**cct8 – T-complex protein 1 subunit theta, Danio rerio [A0A0R4IJT8]**

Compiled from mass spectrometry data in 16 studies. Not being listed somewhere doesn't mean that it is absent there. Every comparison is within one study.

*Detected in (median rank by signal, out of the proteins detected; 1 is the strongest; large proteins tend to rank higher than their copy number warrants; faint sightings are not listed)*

* sperm  rank 130 of 4700 (1 study)
* PAC2 cells  rank 190 of 6400 (1 study)
* larva  rank 95 of 1300 (1 study)
* embryo  rank 110 of 1500 (3 studies, 43 to 160)
* testis  rank 120 of 1100 (1 study)
* atrium  rank 400 of 5300 (1 study)
* larval trunk  rank 450 of 5700 (1 study)
* endothelial cells  rank 260 of 2000 (1 study)
* ventricle  rank 450 of 5000 (1 study)
* liver  rank 750 of 5200 (1 study)
* eye  rank 610 of 2700 (1 study)
* heart atrium  rank 520 of 830 (1 study)
* heart  rank 720 of 1200 (1 study)
* gastrointestinal tract  rank 1100 of 1700 (1 study)

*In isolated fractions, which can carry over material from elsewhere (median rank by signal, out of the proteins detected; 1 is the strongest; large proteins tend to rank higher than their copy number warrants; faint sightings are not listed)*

* lens, cortex  rank 420 of 1600 (1 study)

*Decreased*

* day 28 (late stationary phase) vs day 4 (early exponential phase), in zebrafish PAC2 embryonic cell line cultured cells: 1.9x (n=3)
* day 18 (early stationary phase) vs day 7 (mid-exponential phase), in zebrafish PAC2 embryonic cell line cultured cells: 1.8x (n=3)